== Gria1 (Glutamate receptor 1), Rattus norvegicus ==

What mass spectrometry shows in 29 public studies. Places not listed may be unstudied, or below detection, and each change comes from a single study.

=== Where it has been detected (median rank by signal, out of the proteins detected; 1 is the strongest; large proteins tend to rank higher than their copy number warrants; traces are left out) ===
lateral septum  #460 of 3800 (1 study)
hippocampus  #570 of 4200 (10 studies, middle half 330 to 620)
nucleus accumbens  #880 of 5900 (2 studies, 790 to 970)
cerebellum molecular layer  #1000 of 5100 (1 study)
medial amygdala  #1000 of 4500 (1 study)
medial prefrontal cortex  #1000 of 4500 (1 study)
neocortex  #1100 of 3300 (1 study)
cerebral cortex  #1600 of 3900 (1 study)
cortical neurons  #1900 of 4700 (1 study)
frontal cortex  #2100 of 5800 (2 studies, 910 to 3300)
brain  #1900 of 3400 (6 studies, 940 to 2300)
cerebellar white matter  #2500 of 4900 (1 study)
spinal cord  #3900 of 7100 (1 study)

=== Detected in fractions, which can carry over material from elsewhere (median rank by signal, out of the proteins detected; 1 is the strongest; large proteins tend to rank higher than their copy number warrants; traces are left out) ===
cortical neurons, cell surface  #120 of 830 (1 study)
hippocampus, synaptoneurosomes  #320 of 3800 (1 study)
frontal cortex, synaptosomes  #590 of 6700 (1 study)
hippocampus, synaptosomes  #410 of 2100 (1 study)

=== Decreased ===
NHE6 knockout vs wild type — hippocampus of 8.5-month-old male rats — 1.4-fold (n=7)

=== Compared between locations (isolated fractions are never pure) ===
synaptic vesicle fraction vs synaptosome fraction — Rattus norvegicus brain — 3.9-fold lower (n=3)
liver vs brain — Rattus norvegicus — quantified only in brain (n=8, technical repeats)